Mus musculus Lipt2, Octanoyl-[acyl-carrier-protein]:protein N-octanoyltransferase LIPT2, mitochondrial

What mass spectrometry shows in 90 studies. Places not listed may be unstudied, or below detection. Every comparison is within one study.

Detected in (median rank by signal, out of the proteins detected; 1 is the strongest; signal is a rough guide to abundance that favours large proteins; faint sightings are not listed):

• testis | rank 2000 of 9600 (2 studies, 290 to 3700)
• oocytes | rank 1500 of 4800 (2 studies, 1100 to 1900)
• mini-oocytes | rank 2300 of 6000 (1 study)
• liver-recruited macrophages | rank 2200 of 4600 (1 study)
• cardiomyocytes | rank 2700 of 5800 (2 studies, 1600 to 3700)
• small intestine epithelium | rank 2500 of 4900 (1 study)
• left ventricle | rank 2500 of 4800 (3 studies, 2300 to 2600)
• late 2-cell embryo | rank 2700 of 5200 (2 studies, 2500 to 2900)
• right ventricle | rank 2600 of 4800 (2 studies, 2600 to 2700)
• heart | rank 2700 of 4700 (7 studies, 2000 to 3500)
• full-grown oocytes | rank 2500 of 4200 (1 study)
• MII oocytes | rank 2800 of 5200 (2 studies, 2600 to 3000)
• quadriceps muscle | rank 2500 of 4000 (1 study)
• kidney tubules | rank 3300 of 6600 (1 study)
• brown adipose tissue | rank 2900 of 4600 (5 studies, 1200 to 4100)
• N9 microglia | rank 3400 of 6300 (1 study)
• pancreatic islets | rank 4100 of 8400 (3 studies, 3900 to 5300)
• NSC-34 cells | rank 3500 of 6300 (1 study)
• hepatocytes | rank 3800 of 7100 (2 studies, 3100 to 4400)
• nucleus accumbens | rank 3300 of 5400 (1 study)
• gonadal white adipocytes | rank 3900 of 7600 (1 study)
• astrocytes | rank 3800 of 6800 (2 studies, 3700 to 3900)
• heart left ventricle | rank 3300 of 5000 (1 study)
• embryonic stem cells | rank 3400 of 5000 (3 studies, 2100 to 3600)
• intestinal epithelial cells | rank 4300 of 7300 (1 study)
• thoracic aorta | rank 4500 of 7900 (1 study)
• epididymal white adipose tissue | rank 3900 of 5900 (2 studies, 2900 to 5000)
• IMG microglial cells | rank 4500 of 7700 (2 studies, 4200 to 4800)
• blood progenitor cells | rank 4800 of 8300 (1 study)
• adipose tissue | rank 4300 of 6500 (1 study)
• brain | rank 4500 of 7000 (6 studies, 1600 to 6200)
• liver | rank 4400 of 6400 (16 studies, middle half 2800 to 5400)
• hippocampus | rank 4700 of 7300 (3 studies, 2800 to 5600)
• embryonic fibroblasts | rank 4600 of 7000 (4 studies, 2800 to 4900)
• gonadal adipose tissue | rank 4500 of 6400 (1 study)
• BV-2 cells | rank 5100 of 8100 (1 study)
• kidney | rank 5300 of 8600 (2 studies, 3600 to 6900)
• visceral adipose tissue | rank 5300 of 8700 (1 study)
• subcutaneous adipose tissue | rank 5400 of 8700 (1 study)
• primary neurons | rank 5800 of 9200 (1 study)
• hippocampal neurons | rank 5500 of 8000 (1 study)
• striatum | rank 5800 of 8800 (1 study)
• MIN6 cells | rank 5700 of 8300 (1 study)

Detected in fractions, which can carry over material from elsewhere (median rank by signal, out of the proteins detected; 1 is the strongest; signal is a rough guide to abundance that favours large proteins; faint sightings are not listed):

• retina, membranes | rank 590 of 4200 (1 study)
• brown adipose tissue, mitochondria | rank 390 of 1500 (1 study)

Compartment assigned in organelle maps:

• mitochondrion | liver, E14TG2a cells

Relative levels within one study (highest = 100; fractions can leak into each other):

• heart 100, gonadal adipose tissue 41, kidney 40, subcutaneous white adipose tissue 33, down to lung 18
• dorsal root ganglion 100, dorsal spinal cord 19

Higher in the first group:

• LPS and IL-4 (24 h) vs naive [CD19+ B cells sorted from lymph nodes of adult C57BL/6 mice]: 1.9-fold (n=3)
• 4 weeks vs 1 week of age [brain of C57BL/6J mice]: 2-fold (n=9)
• 4F mini-oocytes (day 21) vs in vivo fully grown oocytes [oocyte-like cells (mini-oocytes) induced in culture from mouse embryonic stem cells vs fully grown oocytes collected from ovaries of mice]: 1.7-fold (n=3)
• 8F mini-oocytes (day 21) vs in vivo fully grown oocytes [oocyte-like cells (mini-oocytes) induced in culture from mouse embryonic stem cells vs fully grown oocytes collected from ovaries of mice]: 1.6-fold (n=3)

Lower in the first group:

• blastocyst vs full-grown oocyte [blastocysts from C57BL/6J female x PWK/PhJ male mice, cultured in vitro from 8-cell embryos vs full-grown oocytes of C57BL/6J female mice]: 2.3-fold (n=2)
• Usp30 knockout vs wild type, IL-2 maintained [in vitro activated cytotoxic T lymphocytes from mouse, maintained in IL-2]: 3-fold (n=4)
• Rbm20 P635L knock-in vs wild type [NP-40 soluble fraction of left ventricles of 14-17 week old mice]: 1.3-fold (n=6)
• Rbm20 R636Q knock-in vs wild type [NP-40 soluble fraction of left ventricles of 14-17 week old mice]: 1.4-fold (n=6)
• 4 weeks vs 1 week of age [liver of C57BL/6J mice]: 1.6-fold (n=10)
• liver-specific Lonp1 knockout vs wild type [liver of mice]: 1.8-fold (n=3)
• Neisseria OMVs (50 µg/mL, 24 h) vs PBS [mouse macrophages in culture]: 3.2-fold (n=3)
• postnatal day 5 vs day 2 [oocytes isolated from mouse ovaries]: 1.8-fold (n=6)
• early pachytene vs zygotene spermatocytes [sorted male germ cells from mouse testis]: 1.6-fold (n=3)

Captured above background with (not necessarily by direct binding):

• hydroxylamine-treated vs no-hydroxylamine control, untreated cells [acyl-biotin exchange pull-downs from immortalized mouse bone marrow-derived macrophages]: quantified only in untreated HA+ (n=3)
• hydroxylamine-treated vs no-hydroxylamine control, LPS-stimulated cells [acyl-biotin exchange pull-downs from immortalized mouse bone marrow-derived macrophages]: quantified only in LPS HA+ (n=3)

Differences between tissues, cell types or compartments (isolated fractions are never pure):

• dorsal spinal cord vs dorsal root ganglia [Mus musculus]: 5.2-fold lower (n=6)
• nucleus vs whole cell input [mouse neural stem cells]: 1.7-fold higher (n=4)